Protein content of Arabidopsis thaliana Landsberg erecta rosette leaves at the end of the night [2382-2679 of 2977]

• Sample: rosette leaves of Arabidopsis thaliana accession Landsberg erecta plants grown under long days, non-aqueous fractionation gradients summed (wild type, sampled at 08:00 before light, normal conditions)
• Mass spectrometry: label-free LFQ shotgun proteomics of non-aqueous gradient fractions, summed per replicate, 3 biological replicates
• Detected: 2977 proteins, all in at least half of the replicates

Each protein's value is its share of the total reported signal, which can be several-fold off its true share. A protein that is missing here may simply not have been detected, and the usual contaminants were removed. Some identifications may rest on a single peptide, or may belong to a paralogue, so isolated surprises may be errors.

gene,protein_name,share (ppm),detected_in
RBCS-2B,"Ribulose bisphosphate carboxylase small subunit 2B, chloroplastic",2.9,2/3
PRP19A,Pre-mRNA-processing factor 19 homolog 1,2.9,3/3
CBSCBS2,SNF1-related protein kinase regulatory subunit gamma-1-like,2.9,2/3
At4g08320,Tetratricopeptide repeat (TPR)-like superfamily protein,2.9,2/3
NUDT6,Nudix hydrolase 6,2.9,3/3
AT3G59870.1,unknown protein,2.9,2/3
At4g28780,GDSL esterase/lipase At4g28780,2.9,3/3
At2g24395,chaperone protein dnaJ-related,2.9,2/3
NLP2,"Deaminated glutathione amidase, chloroplastic/cytosolic",2.9,3/3
AT2G34510.1,"Protein of unknown function, DUF642",2.9,2/3
PME25,Probable pectinesterase/pectinesterase inhibitor 25,2.9,2/3
At5g12940,Leucine-rich repeat (LRR) family protein,2.8,3/3
At1g22330,RNA-binding (RRM/RBD/RNP motifs) family protein,2.8,2/3
RPS11C,Small ribosomal subunit protein uS17x,2.8,2/3
TOM40-1,Mitochondrial import receptor subunit TOM40-1,2.8,2/3
PATL3,Patellin-3,2.8,3/3
AIG2LC,AIG2-like protein C,2.8,2/3
At3g28610,AAA-ATPase At3g28610,2.8,2/3
NSP1,Thiohydroximate-O-sulfate sulfur/sulfate-lyase (nitrile-forming) NSP1,2.8,3/3
HY2,"Phytochromobilin:ferredoxin oxidoreductase, chloroplastic",2.8,2/3
AT5G59840.1,Ras-related small GTP-binding family protein,2.8,2/3
FLN2,"Fructokinase-like 2, chloroplastic",2.8,2/3
SUS1,Sucrose synthase 1,2.8,3/3
At1g66680,S-adenosyl-L-methionine-dependent methyltransferases superfamily protein,2.8,3/3
At3g02880,Probable inactive receptor kinase At3g02880,2.8,3/3
PGM,Phosphoglycerate mutase-like protein,2.8,2/3
TPS7,"Probable alpha,alpha-trehalose-phosphate synthase [UDP-forming] 7",2.8,2/3
HTH,Protein HOTHEAD,2.8,2/3
PDX12,Pyridoxal 5'-phosphate synthase-like subunit PDX1.2,2.8,2/3
RANGAP2,RAN GTPase-activating protein 2,2.7,2/3
At3g16850,Pectin lyase-like superfamily protein,2.7,3/3
psbB,Photosystem II CP47 reaction center protein,2.7,3/3
SECE1,Preprotein translocase subunit SECE1,2.7,2/3
ALDH7B4,Aldehyde dehydrogenase family 7 member B4,2.7,3/3
RAP74,Transcription initiation factor IIF subunit alpha,2.7,2/3
RABH1B,Ras-related protein RABH1b,2.7,2/3
TRM9,tRNA (carboxymethyluridine(34)-5-O)-methyltransferase,2.7,2/3
SS2,"Starch synthase 2, chloroplastic/amyloplastic",2.7,2/3
EMB514,Protein EMBRYO DEFECTIVE 514,2.7,2/3
NAA10,N-terminal acetyltransferase A complex catalytic subunit NAA10,2.7,3/3
At1g27430,GYF domain-containing protein,2.7,2/3
CASP,Protein CASP,2.7,2/3
MAP70.4,Microtubule-associated protein 70-4,2.7,2/3
PHB6,"Prohibitin-6, mitochondrial",2.7,2/3
BAM1,"Beta-amylase 1, chloroplastic",2.7,3/3
DHAPRD,"Glycerol-3-phosphate dehydrogenase [NAD(+)] 1, chloroplastic",2.7,2/3
AT3G48720.1,HXXXD-type acyl-transferase family protein,2.6,3/3
PAE3,Pectin acetylesterase 3,2.6,2/3
AAC2,"ADP,ATP carrier protein 2, mitochondrial",2.6,2/3
At5g58800,Probable NAD(P)H dehydrogenase (quinone) FQR1-like 3,2.6,3/3
SRK2G,Serine/threonine-protein kinase SRK2G,2.6,3/3
At3g17900,unknown protein,2.6,3/3
SCPL42,Serine carboxypeptidase-like 42,2.6,3/3
XTH4,Xyloglucan endotransglucosylase/hydrolase protein 4,2.6,3/3
CSP4,Cold shock domain-containing protein 4,2.6,2/3
ARP7,Actin-related protein 7,2.6,2/3
AT5G08050.1,Protein of unknown function (DUF1118),2.6,2/3
SR34A,Serine/arginine-rich splicing factor SR34A,2.6,2/3
At1g23440,"Peptidase C15, pyroglutamyl peptidase I-like",2.6,2/3
TIC,Protein TIME FOR COFFEE,2.6,2/3
TOL3,TOM1-like protein 3,2.6,3/3
CPA,N-carbamoylputrescine amidase,2.6,2/3
At5g52190,Sugar isomerase (SIS) family protein,2.5,3/3
At1g07080,Thioredoxin superfamily protein,2.5,2/3
At1g05720,selenoprotein family protein,2.5,2/3
ATS3A,Embryo-specific protein ATS3A,2.5,3/3
MKK2,Mitogen-activated protein kinase kinase 2,2.5,3/3
GAMMACAL1,"Gamma carbonic anhydrase-like 1, mitochondrial",2.5,2/3
ELC,Protein ELC,2.5,3/3
DIM,Delta(24)-sterol reductase,2.5,3/3
SCPL49,Serine carboxypeptidase-like 49,2.5,3/3
EMB2731,ER membrane protein complex subunit 8/9 homolog,2.5,2/3
RIN1,RuvB-like protein 1,2.5,2/3
AT5G46870.1,RNA-binding (RRM/RBD/RNP motifs) family protein,2.5,2/3
At1g32160,Protein of unknown function (DUF760),2.5,2/3
At5g10460,Haloacid dehalogenase-like hydrolase (HAD) superfamily protein,2.4,2/3
AT1G45201.2,triacylglycerol lipase-like 1,2.4,3/3
FLR1,Leucine-rich repeat protein FLOR 1,2.4,2/3
ACT11,Actin-11,2.4,3/3
B''GAMMA,Probable serine/threonine protein phosphatase 2A regulatory subunit B''gamma,2.4,2/3
PER32,Peroxidase 32,2.4,2/3
At5g54750,Transport protein particle (TRAPP) component,2.4,2/3
At3g56060,Glucose-methanol-choline (GMC) oxidoreductase family protein,2.4,3/3
At4g31480,Coatomer subunit beta-1,2.4,3/3
TOL9,TOM1-like protein 9,2.4,3/3
AT5G10330.3,histidinol phosphate aminotransferase 1,2.4,2/3
At5g67630,P-loop containing nucleoside triphosphate hydrolases superfamily protein,2.4,2/3
At5g58005,"Cytochrome c oxidase, subunit Vib family protein",2.4,2/3
At2g44640,FUNCTIONS IN: molecular_function unknown,2.4,2/3
At5g36230,ARM repeat superfamily protein,2.4,3/3
At1g28350,"Tyrosine--tRNA ligase 2, cytoplasmic",2.4,3/3
HIR3,Hypersensitive-induced response protein 3,2.4,3/3
At1g03400,1-aminocyclopropane-1-carboxylate oxidase homolog 4,2.4,2/3
SEC6,Exocyst complex component SEC6,2.3,2/3
At2g36480,ENTH/VHS family protein,2.3,2/3
At4g24090,unknown protein,2.3,2/3
At4g39280,"Phenylalanine--tRNA ligase alpha subunit, cytoplasmic",2.3,3/3
SYP22,Syntaxin-22,2.3,3/3
UGT89C1,Flavonol 7-O-rhamnosyltransferase,2.3,2/3
CAR11,Protein C2-DOMAIN ABA-RELATED 11,2.3,2/3
At4g09520,Cofactor-independent phosphoglycerate mutase,2.3,2/3
CYS3,Cysteine proteinase inhibitor 3,2.3,2/3
SRP19,Signal recognition particle 19 kDa protein,2.3,3/3
At5g27560,Domain of unknown function (DUF1995),2.3,2/3
CRK41,Cysteine-rich receptor-like protein kinase 41,2.3,3/3
At3g57890,Tubulin binding cofactor C domain-containing protein,2.3,2/3
At5g16730,"WEB family protein At5g16730, chloroplastic",2.3,3/3
CPLS1,"ATP-dependent Clp protease adapter protein CLPS1, chloroplastic",2.3,2/3
PP16-1,16 kDa phloem protein 1,2.3,2/3
RPN13,26S proteasome regulatory subunit RPN13,2.3,3/3
CYTC-2,Cytochrome c-2,2.3,3/3
At1g09870,histidine acid phosphatase family protein,2.3,3/3
SNX1,Sorting nexin 1,2.3,3/3
RPS25B,Small ribosomal subunit protein eS25y,2.3,2/3
VTI11,Vesicle transport v-SNARE 11,2.2,3/3
AT5G37780.1,calmodulin 1,2.2,2/3
At1g71840,transducin family protein / WD-40 repeat family protein,2.2,3/3
At5g65750,"2-oxoglutarate dehydrogenase, E1 component",2.2,2/3
CSN3,COP9 signalosome complex subunit 3,2.2,3/3
At3g16230,Predicted eukaryotic LigT,2.2,2/3
VAR3,"Zinc finger protein VAR3, chloroplastic",2.2,2/3
XCT,Protein XAP5 CIRCADIAN TIMEKEEPER,2.2,2/3
At5g08100,Isoaspartyl peptidase/L-asparaginase 1,2.2,2/3
PUR3,"Phosphoribosylglycinamide formyltransferase, chloroplastic",2.2,3/3
At1g62020,Coatomer subunit alpha-1,2.2,3/3
HEXO1,Beta-hexosaminidase 1,2.2,3/3
At3g22520,unknown protein,2.2,2/3
At1g60420,Probable nucleoredoxin 1,2.2,2/3
ADF1,Actin-depolymerizing factor 1,2.1,2/3
RD19A,Cysteine protease RD19A,2.1,2/3
ICR1,Interactor of constitutive active ROPs 1,2.1,2/3
At5g61970,signal recognition particle-related / SRP-related,2.1,3/3
At1g21770,Acyl-CoA N-acyltransferases (NAT) superfamily protein,2.1,2/3
AT3G11450.1,DnaJ domain,2.1,2/3
MTN1,5'-methylthioadenosine nucleosidase,2.1,3/3
RCE1,NEDD8-conjugating enzyme Ubc12,2,2/3
At5g24165,unknown protein,2,2/3
HP30-1,Chloroplastic import inner membrane translocase subunit HP30-1,2,2/3
TUBB8,Tubulin beta-8 chain,2,2/3
RGLG4,E3 ubiquitin-protein ligase RGLG4,2,2/3
At1g73180,Eukaryotic translation initiation factor eIF2A family protein,2,3/3
PBC1,Proteasome subunit beta type-3-A,2,3/3
AT2G34420.1,photosystem II light harvesting complex gene B1B2,2,2/3
At3g44190,FAD/NAD(P)-binding oxidoreductase family protein,2,2/3
TAT,Tyrosine aminotransferase,2,3/3
At1g68300,Adenine nucleotide alpha hydrolases-like superfamily protein,2,2/3
ALDH12A1,"Delta-1-pyrroline-5-carboxylate dehydrogenase 12A1, mitochondrial",2,3/3
At1g73170,P-loop containing nucleoside triphosphate hydrolases superfamily protein,2,2/3
At3g12640,RNA binding (RRM/RBD/RNP motifs) family protein,2,2/3
At5g22480,ZPR1 zinc-finger domain protein,2,2/3
IGMT4,Indole glucosinolate O-methyltransferase 4,2,3/3
At4g38370,Phosphoglycerate mutase family protein,2,3/3
TFIIS,Transcription elongation factor TFIIS,2,2/3
At2g29290,Tropinone reductase homolog At2g29290,2,3/3
VPS25,Vacuolar protein sorting-associated protein 25,2,3/3
UGGT,UDP-glucose:glycoprotein glucosyltransferase,2,2/3
ERD7,"Protein EARLY-RESPONSIVE TO DEHYDRATION 7, chloroplastic",2,3/3
At3g27050,unknown protein,2,3/3
HOL3,Probable thiol methyltransferase 2,2,3/3
COAD,Phosphopantetheine adenylyltransferase,1.9,2/3
VIK,Serine/threonine-protein kinase VIK,1.9,3/3
SPS4,Sucrose-phosphate synthase 4,1.9,3/3
OBGL,"GTP-binding protein OBGC, chloroplastic",1.9,2/3
At4g35360,Pantothenate kinase,1.9,2/3
RIBA1,"Bifunctional riboflavin biosynthesis protein RIBA 1, chloroplastic",1.9,2/3
AT5G08570.1,Pyruvate kinase family protein,1.9,3/3
RD19C,Probable cysteine protease RD19C,1.9,3/3
SCPL20,Serine carboxypeptidase-like 20,1.9,3/3
ISU1,Iron-sulfur cluster assembly protein 1,1.9,3/3
At5g57120,FUNCTIONS IN: molecular_function unknown,1.9,2/3
DBP,Remorin,1.9,2/3
At2g03640,Nuclear transport factor 2 (NTF2) family protein with RNA binding (RRM-RBD-RNP motifs) domain,1.9,3/3
KPHMT1,"3-methyl-2-oxobutanoate hydroxymethyltransferase 1, mitochondrial",1.9,2/3
At5g20060,alpha/beta-Hydrolases superfamily protein,1.9,2/3
BSL1,Serine/threonine-protein phosphatase BSL1,1.9,3/3
OEP61,Outer envelope protein 61,1.9,2/3
5FCL,"5-formyltetrahydrofolate cyclo-ligase, mitochondrial",1.9,2/3
At5g03430,phosphoadenosine phosphosulfate (PAPS) reductase family protein,1.8,3/3
At1g14310,Haloacid dehalogenase-like hydrolase (HAD) superfamily protein,1.8,2/3
At1g07210,Ribosomal protein S18,1.8,2/3
PDS5A,Sister chromatid cohesion protein PDS5 homolog A,1.8,2/3
MOCS3,Adenylyltransferase and sulfurtransferase MOCS3,1.8,2/3
VPS26A,Vacuolar protein sorting-associated protein 26A,1.8,3/3
At3g06310,NADH dehydrogenase [ubiquinone] 1 alpha subcomplex subunit 8-A,1.8,2/3
At4g32940,Vacuolar-processing enzyme gamma-isozyme,1.8,2/3
NAD9,NADH dehydrogenase [ubiquinone] iron-sulfur protein 3,1.8,3/3
AT5G65760.1,Serine carboxypeptidase S28 family protein,1.8,3/3
ASD1,Alpha-L-arabinofuranosidase 1,1.8,3/3
At5g11680,FUNCTIONS IN: molecular_function unknown,1.8,2/3
OVA5,"Lysine--tRNA ligase, chloroplastic/mitochondrial",1.8,2/3
MIND1,"Septum site-determining protein minD homolog, chloroplastic",1.8,2/3
HSP90-3,Heat shock protein 90-3,1.8,3/3
MVD1,"Diphosphomevalonate decarboxylase MVD1, peroxisomal",1.8,3/3
PDIL2-2,Protein disulfide-isomerase like 2-2,1.8,3/3
At1g67680,SRP72 RNA-binding domain,1.8,2/3
At1g06510,unknown protein,1.7,2/3
At2g32600,hydroxyproline-rich glycoprotein family protein,1.7,2/3
RER4,"Protein RETICULATA-RELATED 4, chloroplastic",1.7,2/3
NTR1,"Thioredoxin reductase 1, mitochondrial",1.7,2/3
S-ACP-DES5,"Stearoyl-[acyl-carrier-protein] 9-desaturase 5, chloroplastic",1.7,2/3
FIS1A,Mitochondrial fission 1 protein A,1.7,3/3
PUX11,Plant UBX domain-containing protein 11,1.7,3/3
NFYC1,Nuclear transcription factor Y subunit C-1,1.7,2/3
SKU5,Monocopper oxidase-like protein SKU5,1.7,3/3
RPP13L4,Disease resistance RPP13-like protein 4,1.7,2/3
MES10,Methylesterase 10,1.7,3/3
PME61,Probable pectinesterase/pectinesterase inhibitor 61,1.7,3/3
CHS,Chalcone synthase,1.7,3/3
VCR,Varicose-related protein,1.7,2/3
At1g66130,NAD(P)-binding Rossmann-fold superfamily protein,1.7,2/3
At2g05790,O-Glycosyl hydrolases family 17 protein,1.7,2/3
DES1,Bifunctional cystathionine gamma-lyase/cysteine synthase,1.7,3/3
NPC3,Non-specific phospholipase C3,1.7,2/3
CWINV3,"Beta-fructofuranosidase, insoluble isoenzyme CWINV3",1.7,3/3
CALS10,Callose synthase 10,1.7,2/3
GGH2,Gamma-glutamyl hydrolase 2,1.7,3/3
RGP1,UDP-arabinopyranose mutase 1,1.7,2/3
PME44,Probable pectinesterase/pectinesterase inhibitor 44,1.7,3/3
At3g12800,"Peroxisomal 2,4-dienoyl-CoA reductase [(3E)-enoyl-CoA-producing]",1.7,2/3
P4H4,Probable prolyl 4-hydroxylase 4,1.7,3/3
At2g30105,LRR repeats and ubiquitin-like domain-containing protein At2g30105,1.6,2/3
SUMO2,Small ubiquitin-related modifier 2,1.6,2/3
At3g15810,Protein LURP-one-related 12,1.6,2/3
SYD,Chromatin structure-remodeling complex protein SYD,1.6,2/3
RHD3,Protein ROOT HAIR DEFECTIVE 3,1.6,3/3
AKR4C8,Aldo-keto reductase family 4 member C8,1.6,3/3
At1g72550,"Phenylalanine--tRNA ligase beta subunit, cytoplasmic",1.6,3/3
CRK2,Cysteine-rich receptor-like protein kinase 2,1.6,3/3
At2g24420,DNA repair ATPase-related,1.6,2/3
At5g10050,NAD(P)-binding Rossmann-fold superfamily protein,1.6,2/3
At4g11790,Pleckstrin homology (PH) domain superfamily protein,1.6,2/3
GAMMACA1,"Gamma carbonic anhydrase 1, mitochondrial",1.6,2/3
MAP65-2,65-kDa microtubule-associated protein 2,1.6,2/3
RABB1C,Ras-related protein RABB1c,1.6,3/3
OTU4,OVARIAN TUMOR DOMAIN-containing deubiquitinating enzyme 4,1.6,2/3
At4g30310,FGGY family of carbohydrate kinase,1.6,2/3
SYP132,Syntaxin-132,1.6,3/3
TRX4,Thioredoxin H4,1.6,2/3
TMK4,Receptor-like kinase TMK4,1.6,2/3
FBA4,"Fructose-bisphosphate aldolase 4, cytosolic",1.6,2/3
GET3A,ATPase GET3A,1.5,3/3
UEV1B,Ubiquitin-conjugating enzyme E2 variant 1B,1.5,2/3
At1g41830,SKU5-similar 6,1.5,3/3
RH37,DEAD-box ATP-dependent RNA helicase 37,1.5,3/3
At2g44230,Plant protein of unknown function (DUF946),1.5,2/3
AT5G42150.1,Glutathione S-transferase family protein,1.5,3/3
At3g53180,glutamate-ammonia ligases,1.5,3/3
COQ3,"Ubiquinone biosynthesis O-methyltransferase, mitochondrial",1.5,2/3
MED9,Mediator of RNA polymerase II transcription subunit 9,1.5,2/3
At2g16940,"Splicing factor, CC1-like",1.5,2/3
XTH7,Probable xyloglucan endotransglucosylase/hydrolase protein 7,1.5,2/3
At3g61080,"Protein-ribulosamine 3-kinase, chloroplastic",1.5,2/3
VPS28-1,Vacuolar protein sorting-associated protein 28 homolog 1,1.5,2/3
GAUT8,Galacturonosyltransferase 8,1.5,3/3
At4g11860,Protein of unknown function (DUF544),1.5,3/3
NDA1,"Internal alternative NAD(P)H-ubiquinone oxidoreductase A1, mitochondrial",1.5,3/3
NIFU4,"NifU-like protein 4, mitochondrial",1.5,2/3
At1g52740,Probable histone H2A variant 3,1.5,2/3
CWINV6,"Beta-fructofuranosidase, insoluble isoenzyme CWINV6",1.4,2/3
AT3G47800.1,Galactose mutarotase-like superfamily protein,1.4,2/3
KDSA2,2-dehydro-3-deoxyphosphooctonate aldolase 2,1.4,2/3
At5g24690,Protein of unknown function (DUF3411),1.4,2/3
CLH1,Chlorophyllase-1,1.4,3/3
CBR1,NADH--cytochrome b5 reductase 1,1.4,2/3
TMK3,Receptor-like kinase TMK3,1.4,2/3
TUBB1,Tubulin beta-1 chain,1.4,2/3
HOP3,Hsp70-Hsp90 organizing protein 3,1.4,2/3
At5g67150,HXXXD-type acyl-transferase family protein,1.4,2/3
MOCS2,Molybdopterin synthase catalytic subunit,1.4,3/3
CXXS1,Thioredoxin-like protein CXXS1,1.4,3/3
At4g02480,AAA-type ATPase family protein,1.4,2/3
CERK1,Chitin elicitor receptor kinase 1,1.4,2/3
RPL35D,Large ribosomal subunit protein uL29w,1.4,2/3
PANK2,Pantothenate kinase 2,1.4,3/3
ACLB-2,ATP-citrate synthase beta chain protein 2,1.4,2/3
AT1G25570.1,Di-glucose binding protein with Leucine-rich repeat domain,1.4,3/3
CML42,Calcium-binding protein CML42,1.4,2/3
At1g16520,unknown protein,1.4,2/3
GDH2,Glutamate dehydrogenase 2,1.4,2/3
AT5G23760.1,Copper transport protein family,1.4,2/3
RBX1A,RING-box protein 1a,1.4,2/3
At1g43860,sequence-specific DNA binding transcription factors,1.4,2/3
At2g44210,Protein of Unknown Function (DUF239),1.4,3/3
KIN14B,Kinesin-like protein KIN-14B,1.4,3/3
At4g01400,"Pentatricopeptide repeat-containing protein At4g01400, mitochondrial",1.3,3/3
FLS1,Flavonol synthase/flavanone 3-hydroxylase,1.3,2/3
GRF8,14-3-3-like protein G-BOX factor 14 kappa,1.3,2/3
DRG3,Developmentally-regulated G-protein 3,1.3,2/3
At5g42770,Maf-like protein,1.3,2/3
KNAT4,Homeobox protein knotted-1-like 4,1.3,2/3
UBP14,Ubiquitin carboxyl-terminal hydrolase 14,1.3,2/3
At1g48090,calcium-dependent lipid-binding family protein,1.3,2/3
TIF3K1,Eukaryotic translation initiation factor 3 subunit K,1.3,3/3
At5g13560,unknown protein,1.3,2/3
At5g03905,"Iron-sulfur assembly protein IscA-like 2, mitochondrial",1.3,2/3
ENODL8,Early nodulin-like protein 8,1.3,2/3
CXE5,Probable carboxylesterase 5,1.3,2/3
VTE3,"2-methyl-6-phytyl-1,4-hydroquinone methyltransferase, chloroplastic",1.3,2/3